## POGZ (Pogo transposable element with ZNF domain) in Homo sapiens (entries 1 to 232 of 697)

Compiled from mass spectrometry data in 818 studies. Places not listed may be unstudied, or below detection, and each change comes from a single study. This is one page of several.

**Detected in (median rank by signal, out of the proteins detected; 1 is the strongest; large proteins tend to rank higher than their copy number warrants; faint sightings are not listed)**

- D283 Med cells: rank 180 of 9600 (1 study)
- iPSC-derived neural cells: rank 490 of 8300 (1 study)
- iPSC-derived neuronal cells: rank 520 of 7600 (1 study)
- NALM-6 cells: rank 690 of 8100 (1 study)
- ovarian clear cell carcinoma cells: rank 780 of 6100 (1 study)
- embryonic stem cells: rank 850 of 7100 (6 studies, 620 to 2600)
- urothelial cells (Homo sapiens with BK polyomavirus): rank 900 of 7500 (1 study)
- urothelial cells: rank 910 of 7500 (1 study)
- LM2 cells: rank 940 of 7400 (1 study)
- MEL202 R625G-DEG cells: rank 1100 of 7900 (1 study)
- mammary xenograft tumor (Homo sapiens with Mus musculus): rank 1100 of 8100 (1 study)
- Flp-In T-REx 293 cells: rank 1100 of 8300 (1 study)
- lentoid bodies: rank 1200 of 8700 (1 study)
- JJN-3 cells: rank 1200 of 8400 (1 study)
- NCI-H929 cells: rank 1200 of 8500 (1 study)
- renal proximal tubular epithelial cells: rank 1200 of 7500 (1 study)
- renal proximal tubular epithelial cells (Homo sapiens with BK polyomavirus): rank 1200 of 7500 (1 study)
- cervical squamous cell carcinoma cells: rank 1200 of 6300 (1 study)
- Ishikawa cells: rank 1200 of 6800 (1 study)
- NB1 cells: rank 1300 of 8300 (2 studies, 500 to 2200)
- MOLT-4 cells: rank 1100 of 5600 (2 studies, 890 to 1300)
- medulloblastoma tumor: rank 1400 of 8300 (1 study)
- KBM-7 cells: rank 1300 of 7500 (1 study)
- neurons: rank 1200 of 5800 (1 study)
- iPSC-derived cardioids: rank 1000 of 4600 (1 study)
- medulloblastoma: rank 1400 of 7700 (2 studies, 1300 to 1400)
- TEX cells: rank 1300 of 6800 (1 study)
- iPSC-derived cardiac cells: rank 1300 of 6800 (1 study)
- neural progenitor cells: rank 1300 of 7300 (3 studies, 1200 to 1600)
- cortical plate: rank 800 of 2600 (1 study)
- embryoid bodies: rank 1300 of 7200 (1 study)
- NCI-H660 cells: rank 1500 of 9500 (1 study)
- SK-N-BE(2) cells (Homo sapiens with Human alphaherpesvirus 3): rank 1200 of 5600 (1 study)
- double-positive cells: rank 1200 of 5800 (1 study)
- NCI-H1568 cells: rank 1400 of 7200 (1 study)
- SaOS-2 cells: rank 1200 of 5400 (2 studies, 790 to 1600)
- NT2-D1 cells: rank 1200 of 4800 (1 study)
- iPSC-derived retinal pigment epithelium: rank 1400 of 7600 (1 study)
- TT cells: rank 1500 of 8100 (1 study)
- prostate tumor orthograft (Homo sapiens with Mus musculus): rank 920 of 3000 (1 study)
- CD34+ hematopoietic stem/progenitor cells: rank 1400 of 7000 (1 study)
- SH-SY5Y cells: rank 1500 of 7500 (13 studies, middle half 1200 to 1900)
- HCCLM3 cells: rank 1300 of 5800 (1 study)
- LP-1 cells: rank 1500 of 8100 (1 study)
- iPS cells: rank 990 of 3400 (5 studies, 610 to 3300)
- TIG-3 cells: rank 1400 of 6700 (1 study)
- kidney organoids: rank 1100 of 3800 (2 studies, 800 to 1400)
- KYSE-270 cells: rank 1600 of 8300 (1 study)
- RH36 cells: rank 1200 of 4300 (1 study)
- 1411H cells: rank 810 of 2100 (1 study)
- OPM-2 cells: rank 1600 of 8100 (1 study)
- osteosarcoma cells: rank 1500 of 7100 (1 study)
- acute myeloid leukemia cells: rank 1200 of 4300 (1 study)
- neuroblastoma cells: rank 940 of 2700 (2 studies, 660 to 1200)
- telencephalic organoids: rank 1400 of 5900 (1 study)
- Hep3B2.1-7 cells: rank 1500 of 6600 (1 study)
- 1BR3-hTERT cells: rank 1600 of 7400 (1 study)
- giant cell tumor of bone cells: rank 1600 of 7000 (1 study)
- 293T cells (Homo sapiens with Severe acute respiratory syndrome coronavirus 2): rank 1600 of 7600 (1 study)
- induced pluripotent stem cells: rank 1600 of 7300 (17 studies, middle half 1200 to 2000)
- H9 embryonic stem cells: rank 1300 of 4600 (1 study)
- SEM cells: rank 1700 of 8100 (1 study)
- tumor: rank 1500 of 6200 (1 study)
- SCC13 cells: rank 1300 of 4400 (1 study)
- RC-K8 cells: rank 1700 of 7800 (1 study)
- ERα-CALUX cells: rank 1300 of 4700 (1 study)
- ventricular zone: rank 1000 of 2600 (1 study)
- 451Lu cells: rank 1200 of 4000 (1 study)
- cerebral organoids: rank 1600 of 6100 (6 studies, 890 to 2400)
- OCI-Ly1 cells: rank 1800 of 7900 (1 study)
- A431/CCKBR cells: rank 1200 of 3500 (1 study)
- RPMI-8226 cells: rank 1600 of 6200 (2 studies, 1500 to 1700)
- Huh7 cells (Homo sapiens with Severe acute respiratory syndrome coronavirus 2): rank 1800 of 7600 (1 study)
- OV231 cells: rank 1800 of 7200 (1 study)
- COR-L24 cells: rank 1900 of 8500 (1 study)
- frontal lobe: rank 1200 of 3000 (1 study)
- A549 cells (Homo sapiens with Human adenovirus C serotype 5): rank 1600 of 5600 (1 study)
- BT-20 cells: rank 1900 of 8100 (1 study)
- THP-1 cells (Homo sapiens with Semliki Forest virus): rank 1500 of 4900 (1 study)
- pluripotent stem cells: rank 1600 of 5600 (1 study)
- cultured breast cell line: rank 1800 of 6900 (1 study)
- cancer cell lines: rank 1800 of 6900 (2 studies, 1000 to 2600)
- iPSC-derived podocytes: rank 1300 of 3400 (1 study)
- skin tumor: rank 1800 of 6500 (1 study)
- A2780 cells: rank 1900 of 7300 (3 studies, 1700 to 2500)
- T2 cells: rank 1500 of 4700 (1 study)
- proximal tubular epithelial cells: rank 1800 of 6400 (1 study)
- HBLAK cells: rank 1100 of 2400 (1 study)
- JeKo-1 cells: rank 1600 of 5500 (1 study)
- CD4+ T cells: rank 1900 of 7700 (2 studies, 1200 to 2700)
- 1321N1 cells: rank 2300 of 11000 (1 study)
- SNU-C5 cells (Homo sapiens with Escherichia coli): rank 2100 of 9100 (1 study)
- induced neurons: rank 1800 of 6700 (4 studies, 1000 to 2200)
- T24 cells: rank 1700 of 5700 (3 studies, 1500 to 3500)
- iPSC-derived cardiomyocytes: rank 1800 of 6200 (5 studies, 1200 to 3200)
- K029A cells: rank 1800 of 6600 (1 study)
- stem cell-derived cerebral organoids: rank 1700 of 5600 (1 study)
- HFFF-TERT fibroblasts (Homo sapiens with Human betaherpesvirus 5): rank 1900 of 7000 (2 studies)
- brain organoids (Homo sapiens with Oropouche virus): rank 1600 of 5200 (1 study)
- cultured cancer cells: rank 2100 of 8300 (1 study)
- Mast97 cells: rank 2100 of 8700 (1 study)
- glioblastoma stem cells: rank 1100 of 2500 (1 study)
- diffuse intrinsic pontine glioma cells: rank 1200 of 2600 (1 study)
- U2OS cells: rank 1700 of 5400 (17 studies, middle half 980 to 2400)
- SNU-C5 cells: rank 2000 of 8000 (1 study)
- peripheral blood AML blasts: rank 1700 of 5500 (1 study)
- VM-Cub-1 cells: rank 1100 of 2400 (1 study)
- PEO1 cells: rank 1800 of 6300 (1 study)
- peripheral blood leukemia cells: rank 1800 of 5600 (3 studies, 1500 to 2100)
- A549-hACE2 cells (Homo sapiens with Severe acute respiratory syndrome coronavirus 2): rank 1900 of 6700 (1 study)
- AML cells: rank 1800 of 5800 (4 studies, 1400 to 4200)
- A673 cells: rank 1800 of 5900 (2 studies, 1700 to 1900)
- RD cells: rank 2100 of 7700 (2 studies, 1100 to 3100)
- SK-N-SH cells (Homo sapiens with Severe acute respiratory syndrome coronavirus 2): rank 1600 of 4600 (1 study)
- PNT1A cells: rank 1800 of 5300 (1 study)
- WaGa cells (Homo sapiens with Merkel cell polyomavirus): rank 1600 of 4200 (1 study)
- HSMM-C3 cells: rank 1600 of 4100 (1 study)
- SU.86.86 cells: rank 2200 of 7900 (1 study)
- Hs 578T cells: rank 1800 of 5600 (2 studies, 1400 to 2300)
- MAST109 cells: rank 2300 of 8700 (1 study)
- A549-hACE2 cells: rank 2000 of 6700 (1 study)
- 293T cells: rank 1800 of 5400 (2 studies, 1600 to 1900)
- neural stem cells: rank 2200 of 8400 (2 studies, 1700 to 2800)
- MCF-7 cells: rank 2000 of 6400 (21 studies, middle half 1700 to 2500)
- KCNR cells: rank 2300 of 8700 (1 study)
- QH cells: rank 1500 of 3500 (1 study)
- lymphoma cell lines: rank 2300 of 9100 (1 study)
- iPSC-derived cortical neurons: rank 1800 of 5500 (2 studies, 1700 to 1900)
- HD-MB03 cells: rank 1600 of 4300 (2 studies, 1500 to 1800)
- N/TERT-1 keratinocytes: rank 2100 of 6900 (1 study)
- cortical organoids: rank 1700 of 4900 (4 studies, 940 to 2400)
- T-REx-293 cells: rank 2100 of 7100 (2 studies, 1900 to 2400)
- T-ALL cells: rank 1200 of 2100 (1 study)
- 22Rv1 cells: rank 1800 of 5200 (7 studies, 1400 to 3500)
- Panc 10.05 cells: rank 1900 of 5500 (1 study)
- HPB-ALL cells: rank 1400 of 3200 (1 study)
- HEK293 cells: rank 2100 of 6800 (37 studies, middle half 1800 to 2700)
- hESC-derived organoids: rank 2200 of 7200 (1 study)
- HAP1 cells: rank 2200 of 7100 (11 studies, middle half 1500 to 2600)
- SNU-423 cells: rank 2100 of 6600 (1 study)
- gastric cancer cell lines: rank 2200 of 7500 (1 study)
- PSN1 cells: rank 2400 of 8900 (1 study)
- iPSC-derived cardiomyocyte differentiation culture: rank 1700 of 4400 (1 study)
- MIA PaCa-2 cells: rank 2000 of 6100 (8 studies, middle half 1800 to 2400)
- BE(2)-C cells: rank 1900 of 5400 (2 studies, 1700 to 2100)
- midbrain organoids: rank 1700 of 4400 (2 studies, 1400 to 2000)
- Jurkat cells: rank 2100 of 6500 (15 studies, middle half 1600 to 3000)
- A375 cells: rank 2000 of 6000 (13 studies, middle half 1800 to 2300)
- THP-1 cells: rank 1800 of 4800 (15 studies, middle half 1000 to 2100)
- HMC3 cells: rank 2400 of 8100 (2 studies, 1600 to 3100)
- LM3 cells: rank 1900 of 5300 (1 study)
- SUP-T1 cells: rank 1500 of 3100 (1 study)
- pluripotent stem cell-derived neurons: rank 1700 of 4100 (1 study)
- MO3.13 cells: rank 1300 of 2400 (2 studies, 540 to 2100)
- SCaBER cells: rank 2000 of 5400 (1 study)
- BT-549 cells: rank 2200 of 7000 (3 studies, 1900 to 2300)
- MDA-MB-231-LM2 cells: rank 2000 of 5600 (1 study)
- DAOY cells: rank 2200 of 7000 (1 study)
- LS174T cells: rank 2100 of 6000 (1 study)
- right atrial appendage: rank 1700 of 3900 (1 study)
- LS180 cells: rank 2800 of 11000 (1 study)
- MCF7 and T47D cells: rank 2300 of 7400 (1 study)
- A549 cells (Homo sapiens with Simian adenovirus Y25 with Severe acute respiratory syndrome coronavirus 2): rank 2200 of 6400 (1 study)
- HL-60 cells: rank 2000 of 5500 (4 studies, 1000 to 2400)
- PC-3 and PC-3M cells: rank 1400 of 2600 (1 study)
- HT-1080 cells: rank 1900 of 5000 (3 studies, 1800 to 3000)
- thymus: rank 1500 of 3100 (1 study)
- ARPE-19 cells: rank 2500 of 8300 (1 study)
- P12-ICHIKAWA cells: rank 1600 of 3300 (1 study)
- HLE-B3 cells: rank 1900 of 4600 (1 study)
- ALL-SIL cells: rank 1600 of 3300 (1 study)
- glioma stem cells: rank 2300 of 7000 (3 studies, 1300 to 3600)
- brainstem organoids: rank 1500 of 3000 (1 study)
- Ewing sarcoma xenograft tumors (Homo sapiens with Mus musculus): rank 2100 of 5600 (1 study)
- RS4;11 cells: rank 2100 of 5800 (1 study)
- MDA-MB-468 cells: rank 2200 of 6200 (4 studies, 1800 to 2400)
- MelJuSo cells: rank 2000 of 5000 (2 studies)
- PLB-985 cells: rank 2200 of 5900 (1 study)
- C-28/I2 cells: rank 1700 of 3800 (1 study)
- PL-21 cells: rank 2100 of 5700 (1 study)
- SK-N-BE(2)-C cells: rank 1900 of 4700 (1 study)
- trophectoderm-like cells: rank 2600 of 8600 (1 study)
- iPSC-derived neurons: rank 2300 of 6800 (6 studies, 1200 to 4400)
- MDA-MB-231 cells: rank 2100 of 5700 (21 studies, middle half 1900 to 3100)
- SKOV3-IP1 cells: rank 2200 of 6300 (1 study)
- LPS141 cells: rank 2300 of 6600 (1 study)
- PeTa cells: rank 1700 of 3700 (1 study)
- NBL-S cells: rank 1800 of 3900 (1 study)
- SK-MEL-28 cells: rank 3000 of 11000 (1 study)
- LOUCY cells: rank 1700 of 3600 (1 study)
- hCMEC/D3 cells: rank 2100 of 5500 (2 studies)
- Merkel cell carcinoma xenograft tumor (Homo sapiens with Mus musculus): rank 2900 of 11000 (1 study)
- low-grade serous ovarian cancer cells: rank 1700 of 3400 (1 study)
- bone marrow mesenchymal stem cells: rank 2400 of 7100 (1 study)
- CHP-212 cells: rank 1200 of 1900 (1 study)
- HFFF-TERT fibroblasts: rank 2400 of 6900 (2 studies, 1900 to 2900)
- CD8+ CAR-T cells: rank 2300 of 6400 (1 study)
- SIG-M5 cells: rank 2200 of 5800 (1 study)
- Huh7 cells (Homo sapiens with MERS coronavirus): rank 2400 of 6900 (1 study)
- SK-N-BE(2) cells: rank 2300 of 6600 (2 studies, 1100 to 3500)
- A549-ACE2 cells (Homo sapiens with Severe acute respiratory syndrome coronavirus 2): rank 2200 of 5700 (3 studies)
- AML blasts: rank 2200 of 5800 (2 studies, 2100 to 2300)
- HFFF-TERT fibroblasts (Homo sapiens with Vaccinia virus): rank 2400 of 6900 (2 studies, 1800 to 3000)
- OVCAR-3 cells: rank 2700 of 8700 (2 studies, 1900 to 3500)
- IMR-32 cells: rank 1600 of 3200 (1 study)
- QBI-293 cells: rank 2400 of 7000 (1 study)
- CD4+CCR6+ T cells: rank 2000 of 5000 (1 study)
- iPSC-derived dopaminergic neurons: rank 2700 of 8800 (1 study)
- HCT116 cells: rank 2200 of 5800 (27 studies, middle half 1700 to 2500)
- HEL92.1.7 cells: rank 2200 of 5800 (1 study)
- HEK293T cells: rank 2200 of 5800 (35 studies, middle half 1600 to 2600)
- fibroblasts (Homo sapiens with Human betaherpesvirus 5): rank 2400 of 6900 (1 study)
- SW1990 cells: rank 2500 of 7000 (1 study)
- A549-ACE2 cells: rank 2200 of 5700 (3 studies, 2100 to 2300)
- HPAC cells: rank 2300 of 6100 (1 study)
- KARPAS-45 cells: rank 1700 of 3400 (1 study)
- HMy2.C1R cells: rank 2600 of 7700 (1 study)
- OCI-AML3 cells: rank 2100 of 5200 (2 studies, 1600 to 2600)
- pancreatic duct-like organoids: rank 2100 of 5200 (2 studies, 1800 to 2500)
- prostate cancer cells: rank 2700 of 8400 (2 studies, 2400 to 3000)
- U1 cells (Homo sapiens with Human immunodeficiency virus 1): rank 2400 of 6400 (1 study)
- A549-ACE2 cells (Homo sapiens with Severe acute respiratory syndrome-related coronavirus): rank 2200 of 5700 (1 study)
- naive T cells: rank 2200 of 5400 (1 study)
- UT-7 cells: rank 2300 of 5900 (1 study)
- CCRF-CEM cells: rank 1800 of 3600 (1 study)
- iPSC-derived microglia: rank 2500 of 6700 (2 studies, 2000 to 2900)
- SET-2 cells: rank 2300 of 5900 (1 study)
- peripheral blood leukocytes: rank 1900 of 4100 (1 study)
- chronic lymphocytic leukemia cells: rank 1900 of 4000 (2 studies, 1000 to 2900)
- Ewing sarcoma cells: rank 2600 of 7300 (1 study)
- MCF7-TR cells: rank 1700 of 3100 (1 study)
- Huh7 cells (Homo sapiens with SARS coronavirus): rank 2500 of 6500 (1 study)